## Type I interferon (IFNα2a) and the cell surface proteome of primary human pan-monocytes

Total blood monocytes from healthy donors were cultured overnight with or without IFNα2a, a type I interferon that acts through the IFNAR receptor and JAK–STAT signalling to switch on interferon-stimulated genes. Cell surface glycoproteins were biotinylated on intact cells, enriched on streptavidin and compared between treated and untreated cells from each donor.

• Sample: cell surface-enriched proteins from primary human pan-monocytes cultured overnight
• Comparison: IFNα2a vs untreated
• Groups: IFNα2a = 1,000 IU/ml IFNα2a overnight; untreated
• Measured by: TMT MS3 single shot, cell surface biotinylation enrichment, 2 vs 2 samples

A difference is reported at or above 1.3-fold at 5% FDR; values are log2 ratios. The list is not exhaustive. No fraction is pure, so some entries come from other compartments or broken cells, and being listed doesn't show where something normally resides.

Of 503 proteins compared, 13 were higher and 5 lower in “IFNα2a” than in “untreated”.

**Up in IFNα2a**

| symbol | accession | name | log2 fold change | same direction in | q |
| --- | --- | --- | --- | --- | --- |
| CD69 | Q07108 | Early activation antigen CD69 | +2.1 | 2/2 | 0.03 |
| SLAMF7 | Q9NQ25 | SLAM family member 7 | +1.5 | 2/2 | 0.04 |
| CD274 | Q9NZQ7 | Programmed cell death 1 ligand 1 | +1.4 | 2/2 | 0.03 |
| CD38 | P28907 | ADP-ribosyl cyclase/cyclic ADP-ribose hydrolase 1 | +1.4 | 2/2 | 0.03 |
| EPHB2 | P29323 | Ephrin type-B receptor 2 | +1.3 | 2/2 | 0.04 |
| HLA-DRA | P01903 | HLA class II histocompatibility antigen, DR alpha chain | +1.0 | 2/2 | 0.04 |
| HLA-C | P10321 | HLA class I histocompatibility antigen, C alpha chain | +0.9 | 2/2 | 0.04 |
| HLA-DRB1 | P01911 | HLA class II histocompatibility antigen, DRB1 beta chain | +0.9 | 2/2 | 0.03 |
| LILRB4 | Q8NHJ6 | Leukocyte immunoglobulin-like receptor subfamily B member 4 | +0.9 | 2/2 | 0.04 |
| HLA-A | P04439 | HLA class I histocompatibility antigen, A alpha chain | +0.9 | 2/2 | 0.04 |
| GPR84 | Q9NQS5 | G-protein coupled receptor 84 | +0.8 | 2/2 | 0.04 |
| CYBB | P04839 | NADPH oxidase 2 | +0.8 | 2/2 | 0.04 |
| NECTIN2 | Q92692 | Nectin-2 | +0.8 | 2/2 | 0.05 |

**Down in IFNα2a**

| gene | accession | protein | log2 fold change | same direction in | q |
| --- | --- | --- | --- | --- | --- |
| SDC2 | P34741 | Syndecan-2 | -2.3 | 2/2 | 0.03 |
| ABCA1 | O95477 | Phospholipid-transporting ATPase ABCA1 | -1.4 | 2/2 | 0.03 |
| CLEC5A | Q9NY25 | C-type lectin domain family 5 member A | -1.3 | 2/2 | 0.03 |
| VCAN | P13611 | Versican core protein | -1.2 | 2/2 | 0.04 |
| CD93 | Q9NPY3 | Complement component C1q receptor | -1.1 | 2/2 | 0.03 |

The early activation antigen CD69, SLAMF7, PD-L1 (CD274), CD38 and both HLA class I and class II chains rise, all consistent with an interferon response. CD93, CLEC5A, ABCA1, versican and syndecan-2 are lower. With only two donors, smaller changes should be read with care.